# Akt2 RAC-beta serine/threonine-protein kinase in Mus musculus

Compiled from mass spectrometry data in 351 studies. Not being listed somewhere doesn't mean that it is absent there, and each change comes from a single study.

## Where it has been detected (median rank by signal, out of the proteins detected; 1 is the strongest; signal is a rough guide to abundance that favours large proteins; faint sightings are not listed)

diaphragm	no. 860 of 6100 (1 study)
Th17 cells	no. 1100 of 6000 (1 study)
epididymal white adipose tissue	no. 980 of 4800 (5 studies, 710 to 2100)
gonadal adipose tissue	no. 1200 of 6400 (1 study)
cortical astrocytes	no. 1300 of 6500 (1 study)
MIN6 cells	no. 1200 of 5600 (2 studies, 680 to 1700)
adipose tissue	no. 1400 of 6500 (1 study)
brown adipose tissue	no. 1200 of 4600 (9 studies, middle half 850 to 1300)
rectus femoris muscle	no. 910 of 2700 (1 study)
subcutaneous adipose tissue	no. 1500 of 6200 (2 studies, 980 to 2100)
thoracic aorta	no. 1800 of 7900 (1 study)
activated splenocytes	no. 1400 of 5000 (1 study)
MH22a cells	no. 1600 of 6300 (1 study)
gonadal white adipocytes	no. 1800 of 7600 (1 study)
Th2 cells	no. 1800 of 7200 (2 studies, 1500 to 2100)
reticulocytes	no. 1100 of 2500 (1 study)
right atrium	no. 1600 of 5500 (2 studies, 1100 to 2200)
calvarial osteoblasts	no. 1500 of 4800 (1 study)
glomeruli	no. 2200 of 9700 (1 study)
left atrium	no. 1600 of 5300 (2 studies, 1100 to 2200)
lymph node T cells	no. 1900 of 7000 (1 study)
visceral adipose tissue	no. 1900 of 6400 (2 studies, 1100 to 2700)
fibroblasts	no. 2100 of 7900 (1 study)
activated CD4+ T cells	no. 1600 of 4600 (2 studies, 1400 to 1900)
embryonic cerebral cortex	no. 1900 of 6200 (2 studies, 1400 to 2400)
hepatocytes	no. 2200 of 7600 (3 studies, 2100 to 3600)
RAW264.7 cells (Mus musculus with Streptococcus suis)	no. 1300 of 2800 (1 study)
cerebellum	no. 2000 of 6000 (7 studies, 330 to 3800)
subcutaneous white adipose tissue	no. 2000 of 6100 (3 studies, 1300 to 2100)
cytotoxic T cells	no. 2100 of 6600 (5 studies, 1700 to 3100)
muscle-tendon junction	no. 1600 of 3400 (1 study)
CD4+ T cells	no. 2300 of 7100 (7 studies, 1900 to 3700)
natural killer cells	no. 1800 of 4600 (2 studies, 1800 to 1900)
T cells	no. 2100 of 5700 (2 studies, 1900 to 2300)
quadriceps muscle	no. 1800 of 4000 (3 studies, 1200 to 2500)
tibialis anterior muscle	no. 1400 of 2400 (2 studies, 1000 to 1800)
right ventricle	no. 2100 of 4900 (3 studies, 1200 to 2900)
skeletal muscle	no. 1800 of 3700 (8 studies, middle half 1500 to 2600)
hepatoma cells	no. 2800 of 8600 (1 study)
muscle	no. 1800 of 3500 (2 studies, 1200 to 2400)
NSC-34 cells	no. 2400 of 6300 (1 study)
spinal cord neural stem cells	no. 2300 of 5400 (1 study)
tendon	no. 1900 of 3600 (1 study)
tenocytes	no. 2500 of 6200 (1 study)
cortical GFP-negative cells	no. 2200 of 4700 (1 study)
podocytes	no. 2800 of 7400 (1 study)
CD8+ T cells	no. 2700 of 6700 (11 studies, middle half 1900 to 2900)
embryo head	no. 2800 of 7400 (1 study)
preCFU-E bone marrow progenitors	no. 2200 of 4400 (1 study)
NCU10K cells	no. 2000 of 3600 (1 study)
cardiomyocytes	no. 2600 of 5800 (2 studies, 1500 to 3600)
alveolar type 2 cells	no. 2100 of 3700 (1 study)
N9 microglia	no. 2700 of 6300 (1 study)
thymus	no. 3000 of 7800 (3 studies, 2000 to 4600)
bone marrow neutrophils	no. 2100 of 3800 (2 studies, 2000 to 2200)
lung neutrophils	no. 2200 of 4200 (1 study)
striatum	no. 2900 of 7200 (4 studies, 1800 to 3700)
preMegE bone marrow progenitors	no. 2200 of 4200 (1 study)
muscle stem cells	no. 2600 of 5900 (2 studies, 2200 to 3100)
nucleus pulposus	no. 2200 of 4300 (1 study)
GT1-7 cells	no. 2100 of 3700 (1 study)
anterior presomitic mesoderm	no. 3000 of 7500 (1 study)
gastrocnemius muscle	no. 2100 of 3800 (4 studies, 1000 to 2300)
bone marrow	no. 3000 of 7600 (2 studies, 2700 to 3400)
blood myeloid cells	no. 2700 of 6000 (1 study)
pancreas	no. 3000 of 7400 (2 studies, 2400 to 3700)
hippocampus	no. 2700 of 5900 (10 studies, middle half 2000 to 3100)
spleen T cells	no. 2000 of 3300 (1 study)
skin fibroblasts	no. 2600 of 5400 (1 study)
left ventricle	no. 2500 of 4900 (4 studies, 1300 to 3200)
spinal cord stem cell cultures	no. 2500 of 4900 (1 study)
activated B cells	no. 3200 of 7800 (2 studies, 2800 to 3500)
soleus muscle	no. 2500 of 4800 (5 studies, 1200 to 2700)
nucleus accumbens	no. 2600 of 5400 (1 study)
stomach	no. 3200 of 7700 (3 studies, 3000 to 4200)
naive CD8+ T cells	no. 2500 of 4700 (2 studies, 1900 to 3100)
somites	no. 3100 of 7500 (1 study)
liver	no. 2800 of 5700 (52 studies, middle half 2400 to 3100)
pericytes	no. 2600 of 5000 (1 study)
posterior presomitic mesoderm	no. 3100 of 7400 (1 study)
ovary	no. 3000 of 6900 (2 studies, 1800 to 4300)
colon epithelial cells	no. 3300 of 7700 (1 study)
B cells	no. 3000 of 6800 (2 studies, 2600 to 3500)
heart left ventricle	no. 2600 of 5000 (3 studies, 730 to 2700)
brain endothelial cells	no. 3200 of 7200 (1 study)
peripheral nerve	no. 2000 of 2900 (1 study)
neural stem cells	no. 2400 of 4000 (3 studies, 690 to 5500)
C2C12 myotubes	no. 2300 of 3800 (3 studies, 2100 to 3600)
kidney glomerulus	no. 3500 of 8800 (1 study)
MutuDC cells	no. 3000 of 6400 (1 study)
cortico-hippocampal neurons	no. 2300 of 3800 (1 study)
NIH-3T3 cells	no. 2900 of 5700 (3 studies, 2600 to 3100)
cerebral cortex	no. 3100 of 6700 (6 studies, 1500 to 4600)
γδT17 cells	no. 3000 of 6100 (1 study)
naive CD4+ T cells	no. 2100 of 3100 (1 study)
neocortex	no. 2800 of 5100 (1 study)
mIMCD3 cells	no. 2900 of 5500 (1 study)
cardiac outflow tract	no. 3100 of 6200 (1 study)
spleen	no. 3400 of 7500 (9 studies, middle half 3000 to 4600)
spinal cord macrophages	no. 3700 of 8400 (1 study)
lung tumor	no. 2700 of 4400 (1 study)
preosteoclasts	no. 3000 of 5600 (1 study)
pluripotent stem cells	no. 3400 of 7000 (1 study)
testis	no. 3500 of 7200 (5 studies, 1800 to 3700)
bone marrow-derived macrophages	no. 3300 of 6400 (4 studies, 3000 to 3600)
mast cells	no. 3300 of 6600 (1 study)
cortical neurons	no. 3100 of 5500 (5 studies, 2400 to 5000)
brain	no. 3400 of 6700 (20 studies, middle half 2900 to 4200)
sciatic nerve	no. 3500 of 7000 (3 studies, 3400 to 4400)
bone marrow inflammatory monocytes	no. 3400 of 6700 (1 study)
prefrontal cortex	no. 3200 of 5600 (4 studies, 2800 to 3300)
T-cell blasts	no. 2700 of 4100 (1 study)
Ba/F3 cells	no. 3000 of 4900 (1 study)
heart	no. 2900 of 4600 (17 studies, middle half 2000 to 3100)
spleen B cells	no. 3300 of 5900 (2 studies, 3200 to 3300)
hippocampal neurons	no. 3700 of 7300 (2 studies)
cortex	no. 2800 of 4200 (1 study)
Hepa 1-6 cells	no. 3800 of 7800 (1 study)
Hoxb8-derived neutrophils	no. 2700 of 3900 (1 study)
embryonic stem cells	no. 3300 of 5700 (13 studies, middle half 3000 to 3800)
B16-F10 cells	no. 3800 of 7400 (1 study)
lung fibroblasts	no. 3700 of 7100 (1 study)
forebrain	no. 3800 of 7600 (1 study)
gastric epithelial cells	no. 2900 of 4400 (1 study)
primary myoblasts	no. 3400 of 6000 (1 study)
midbrain	no. 3200 of 5100 (1 study)
retina	no. 3600 of 6500 (2 studies, 3300 to 3900)
aorta	no. 3100 of 4800 (1 study)
kidney	no. 3500 of 6000 (11 studies, middle half 3300 to 4300)
IMG microglial cells	no. 4000 of 7700 (2 studies, 3800 to 4200)
blood progenitor cells	no. 4200 of 8300 (1 study)
CGR8 cells	no. 3600 of 6000 (1 study)
thalamus	no. 4400 of 8800 (1 study)
paw skin	no. 3900 of 6900 (2 studies)
microglia	no. 4000 of 7000 (5 studies, 2200 to 4300)
hematopoietic progenitor cells	no. 3800 of 6600 (1 study)
head	no. 3600 of 5800 (1 study)
cortical neurons (Mus musculus with West Nile virus)	no. 3300 of 4800 (1 study)
peritoneal macrophages	no. 3900 of 6800 (1 study)
embryonic fibroblasts	no. 4000 of 6800 (13 studies, middle half 2800 to 4600)
astrocytes	no. 4000 of 6800 (2 studies, 2900 to 5100)
small cell lung cancer cells	no. 3700 of 5700 (1 study)
lung	no. 4100 of 6800 (10 studies, middle half 3400 to 4200)
colon	no. 4500 of 8200 (4 studies, 3300 to 5100)
C2C12 cells	no. 4200 of 7200 (1 study)
cancer-associated fibroblasts	no. 3700 of 5500 (1 study)
embryo	no. 3800 of 5700 (1 study)
B16 cells	no. 3900 of 5600 (1 study)
glomerulus	no. 4100 of 6200 (2 studies, 4100 to 4200)
BV-2 cells	no. 4500 of 7100 (2 studies, 3600 to 5300)
forearm bone	no. 4300 of 6400 (1 study)
kidney tubules	no. 4400 of 6600 (1 study)
splenic red pulp macrophages	no. 4400 of 6400 (1 study)
cultured microglia	no. 4600 of 7000 (1 study)
dorsal root ganglion	no. 5200 of 8800 (2 studies, 4700 to 5800)
large intestine	no. 4700 of 7300 (1 study)
intestine	no. 5000 of 8000 (1 study)
spermatogonia	no. 4800 of 7300 (1 study)
primary neurons	no. 5700 of 9200 (1 study)

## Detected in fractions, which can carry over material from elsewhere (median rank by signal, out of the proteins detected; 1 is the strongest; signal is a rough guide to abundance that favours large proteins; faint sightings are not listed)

gastrocnemius muscle, soluble fraction	no. 840 of 4300 (1 study)
heart left ventricle, soluble fraction	no. 1600 of 5500 (1 study)
striatum, synaptosomes	no. 2000 of 7800 (1 study)

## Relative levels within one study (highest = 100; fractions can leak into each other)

gonadal adipose tissue 100, subcutaneous white adipose tissue 92, skeletal muscle 33, bone marrow 31, down to large intestine 13
cerebellum 100, frontal cortex 59, septum 57, olfactory bulb 44, down to tectum 29

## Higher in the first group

rapamycin vs no rapamycin, both with anti-IgM + anti-CD40 + IL-4 [primary B cells from mouse lymph nodes, activated in culture]: 1.8x (n=3)
2i + LIF medium vs serum + LIF medium [46C mouse embryonic stem cells]: 1.6x (n=2)
120 h vs 0 h [mouse embryonic stem cell-derived gastruloids]: 1.6x (n=3)
day 4 neutrophils vs day 0 progenitors, control cells [neutrophils differentiated from mouse Hoxb8 cells for 4 days vs mouse Hoxb8 cell-derived progenitors, before differentiation]: 2.8x (n=3)
ethanol vs untreated, in wild-type cells [mouse kidney medullary (KM) cells]: quantified only in WT EtOH (n=3)
ethanol vs untreated, in Bbs4 knockout cells [mouse kidney medullary (KM) cells]: quantified only in Bbs4 KO EtOH (n=3)
postnatal day 15 vs day 10 [oocytes isolated from mouse ovaries]: 2.4x (n=6)
Mov10l1 conditional knockout vs littermate control [testes of adult mice]: 1.9x (n=5)
exercise training vs sedentary [triceps muscle of mice]: 2.3x (n=5)

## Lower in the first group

TLR9 ligand added vs none, in wild-type B cells stimulated with anti-IgM and anti-CD40 [splenic CD23+ B cells from mice, purified and stimulated in vitro]: 1.4x (n=4)
TLR9 ligand added vs none, in Rock1 knockout B cells stimulated with anti-IgM and anti-CD40 [splenic CD23+ B cells from mice, purified and stimulated in vitro]: 1.4x (n=4)
anti-CD40 + IL-4 (40 h) vs naive [B cells purified from lymph nodes of adult C57BL/6 mice]: 1.6x (n=3)
sorafenib vs DMSO [C2C12 mouse myotubes]: 3x (n=3)
DSS colitis day 80 vs healthy [decellularized extracellular matrix of colon from mice]: 2.6x (n=5)
wild-type C. rodentium-attached cells (6 dpi) vs uninfected [EpCAM+ colonic epithelial cells sorted from distal colon of C57BL/6 mice]: 1.8x (n=3)
CRM12 C. rodentium-attached cells (6 dpi) vs uninfected [EpCAM+ colonic epithelial cells sorted from distal colon of C57BL/6 mice]: 1.8x (n=3)
Clpp knockout plus Lonp1 knockdown vs control [immortalized mouse embryonic fibroblasts]: quantified only in control (n=3)
Lonp1 siRNA knockdown vs non-targeting siRNA, both in Clpp knockout cells [immortalized mouse embryonic fibroblasts]: quantified only in CLPP KO (n=3)
24 h of epiblast-like cell induction vs untreated [mouse embryonic stem cells (E14TG2a) differentiated towards epiblast-like cells]: 1.6x (n=4)
48 h of epiblast-like cell induction vs untreated [mouse embryonic stem cells (E14TG2a) differentiated towards epiblast-like cells]: 2.4x (n=4)
72 h of epiblast-like cell induction vs untreated [mouse embryonic stem cells (E14TG2a) differentiated towards epiblast-like cells]: 3.9x (n=4)
epiblast-like stem cells (72 h) vs 2iL ground state [mouse E14Tg2a embryonic stem cells]: 1.8x (n=3)
2iL to serum/LIF for 7 days vs 2iL [mouse E14Tg2a embryonic stem cells]: 1.7x (n=3)
CHIR99021 only (PD0325901 withdrawn) for 3 days vs 2iL [mouse E14Tg2a embryonic stem cells]: quantified only in 2iL control (n=3)
8 weeks high-fat diet vs 8 weeks regular chow [epididymal visceral white adipose tissue of mice]: 3.9x (n=5)
4 weeks high-fat diet then 4 weeks chow vs 8 weeks regular chow [epididymal visceral white adipose tissue of mice]: 8.3x (n=5)
medium from Atg7 knockout adipocytes vs medium from wild type adipocytes, both on high-fat diet [medium conditioned for 24 h by gonadal white adipose tissue adipocytes from high-fat-diet-fed mice]: 2.3x (n=4)
Pam3CSK4 priming then transfected lipid IVa vs untreated [immortalized bone-marrow-derived macrophages from mice]: 2.2x (n=3)
liver-specific Lonp1 knockout vs wild type [liver of mice]: 1.8x (n=3)
IgE, IL-4 and IL-33 vs untreated [cultured primary mouse mast cells]: 1.6x (n=4)
P0 vs E17 [neocortex lysate of CD-1 mice]: 2x (n=3)
postnatal day 5 vs day 2 [oocytes isolated from mouse ovaries]: 1.7x (n=6)
Ube2h conditional knockout (Vav1-Cre) vs wild type [sorted blood reticulocytes of mice]: 1.4x (n=3)

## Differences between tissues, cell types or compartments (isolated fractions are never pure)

cerebellum vs frontal cortex [Mus musculus]: 1.6x higher (n=8)
GFP-positive interneurons vs GFP-negative cells, both sham [Mus musculus]: 2.9x lower (n=6)
kidney vs brain [Mus musculus]: 1.4x lower (n=2)
kidney vs liver, ZT4 [Mus musculus nuclear extract]: 3.1x lower (n=3)
kidney vs liver, ZT7 [Mus musculus nuclear extract]: 1.9x lower (n=3)
liver vs brain [Mus musculus]: 1.4x higher (n=2)
pDC vs cDC2 [Mus musculus]: 1.5x lower (n=4)
TIS vs parental cell lysate [Mus musculus T-cell blasts]: 3x higher (n=3)
exosomes vs parental cell lysate [Mus musculus T-cell blasts]: 2.4x higher (n=3)

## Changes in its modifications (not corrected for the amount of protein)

S126 phosphorylation (Q60823): BCNU and auranofin (2 h) vs untreated, both stimulated with insulin [3T3-L1 adipocytes differentiated in culture from fibroblasts]: 1.7x lower (n=4)
S126 phosphorylation (Q60823): insulin stimulation vs no insulin, both untreated [3T3-L1 adipocytes differentiated in culture from fibroblasts]: 2.8x higher (n=4)
S126 phosphorylation (Q60823): insulin (100 nM, 10 min) vs no insulin, in MPQ-treated cells [mouse 3T3-L1 adipocytes differentiated in culture]: 1.7x higher (n=4)
S126 phosphorylation (Q60823): chronic insulin vs untreated, both insulin-stimulated [mouse 3T3-L1 adipocytes differentiated in culture]: 2x lower (n=4)
S126 phosphorylation (Q60823): dexamethasone vs untreated, both insulin-stimulated [mouse 3T3-L1 adipocytes differentiated in culture]: 5.6x lower (n=4)
S126 phosphorylation (Q60823): TNF vs untreated, both insulin-stimulated [mouse 3T3-L1 adipocytes differentiated in culture]: 1.7x lower (n=4); this study has 2 more such comparisons
S34 phosphorylation (Q60823): pilocarpine-induced status epilepticus vs mock treatment, both 4 h after, diazepam given to both [hippocampus of adult male C57BL/6N mice]: 1.5x higher (n=4)
S34 phosphorylation (Q60823): pilocarpine-induced status epilepticus vs mock treatment, both 24 h after, diazepam given to both [hippocampus of adult male C57BL/6N mice]: 2.6x higher (n=4)
S458 phosphorylation (Q60823): insulin (100 nM, 10 min) vs no insulin, in TNF-treated cells [mouse 3T3-L1 adipocytes differentiated in culture]: 4.7x higher (n=4)
S458 phosphorylation (Q60823): insulin (100 nM, 10 min) vs no insulin, in MPQ-treated cells [mouse 3T3-L1 adipocytes differentiated in culture]: quantified only in MPQ insulin (n=4)
S458 phosphorylation (Q60823): insulin (100 nM, 10 min) vs no insulin, in antimycin A-treated cells [mouse 3T3-L1 adipocytes differentiated in culture]: 44x higher (n=4)
S458 phosphorylation (Q60823): antimycin A vs untreated, both unstimulated [mouse 3T3-L1 adipocytes differentiated in culture]: 9.7x lower (n=4)
S474 phosphorylation (Q60823): insulin (100 nM, 10 min) vs no insulin, in MPQ-treated cells [mouse 3T3-L1 adipocytes differentiated in culture]: quantified only in MPQ insulin (n=4)
S474 phosphorylation (Q60823): TNF vs untreated, both insulin-stimulated [mouse 3T3-L1 adipocytes differentiated in culture]: 2.3x lower (n=4)
S474 phosphorylation (Q60823): antimycin A vs untreated, both insulin-stimulated [mouse 3T3-L1 adipocytes differentiated in culture]: 1.9x lower (n=4)
S476 phosphorylation (Q60823): insulin (100 nM, 10 min) vs no insulin, in control cells [mouse 3T3-L1 adipocytes differentiated in culture]: quantified only in control insulin (n=6)
S478 phosphorylation (Q60823): insulin (100 nM, 10 min) vs no insulin, in control cells [mouse 3T3-L1 adipocytes differentiated in culture]: 7.8x higher (n=6)
S478 phosphorylation (Q60823): chronic insulin vs untreated, both insulin-stimulated [mouse 3T3-L1 adipocytes differentiated in culture]: 9.4x lower (n=4)
T309 phosphorylation (Q60823): BCNU and auranofin (2 h) vs untreated, both stimulated with insulin [3T3-L1 adipocytes differentiated in culture from fibroblasts]: 4x higher (n=4)
T309 phosphorylation (Q60823): insulin stimulation vs no insulin, both untreated [3T3-L1 adipocytes differentiated in culture from fibroblasts]: quantified only in control insulin (n=4)
T451 phosphorylation (Q60823): chronic insulin vs untreated, both insulin-stimulated [mouse 3T3-L1 adipocytes differentiated in culture]: 2x lower (n=4)
T451 phosphorylation (Q60823): dexamethasone vs untreated, both insulin-stimulated [mouse 3T3-L1 adipocytes differentiated in culture]: 3.6x lower (n=4)
T451 phosphorylation (Q60823): TNF vs untreated, both insulin-stimulated [mouse 3T3-L1 adipocytes differentiated in culture]: 1.9x lower (n=4)
T451 phosphorylation (Q60823): dexamethasone vs untreated, both unstimulated [mouse 3T3-L1 adipocytes differentiated in culture]: 3.5x lower (n=4)
T451 phosphorylation (Q60823): TNF vs untreated, both unstimulated [mouse 3T3-L1 adipocytes differentiated in culture]: 3.4x lower (n=4)
T451 phosphorylation (Q60823): 32 °C vs 37 °C, both in 350 mOsm/l medium [quiescent primary lung fibroblasts from mice, grown to confluence in culture]: 1.4x higher (n=2)
Y456 phosphorylation (Q60823): insulin (100 nM, 10 min) vs no insulin, in MPQ-treated cells [mouse 3T3-L1 adipocytes differentiated in culture]: 7.5x higher (n=4)
Y456 phosphorylation (Q60823): insulin (100 nM, 10 min) vs no insulin, in antimycin A-treated cells [mouse 3T3-L1 adipocytes differentiated in culture]: 27x higher (n=4)
Y456 phosphorylation (Q60823): chronic insulin vs untreated, both insulin-stimulated [mouse 3T3-L1 adipocytes differentiated in culture]: 17x lower (n=4)